Oryza sativa Os05g0589000 (Os05g0589000 protein)

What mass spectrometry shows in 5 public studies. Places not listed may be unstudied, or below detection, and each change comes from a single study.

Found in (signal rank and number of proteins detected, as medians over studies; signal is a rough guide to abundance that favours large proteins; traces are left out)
  seed — rank 1500 of 6000 (1 study)
  shoot — rank 2500 of 4300 (1 study)
  shoot (Oryza sativa with Rhizoctonia solani) — rank 2600 of 4300 (1 study)
  leaf — rank 3500 of 7700 (4 studies, 1100 to 4600)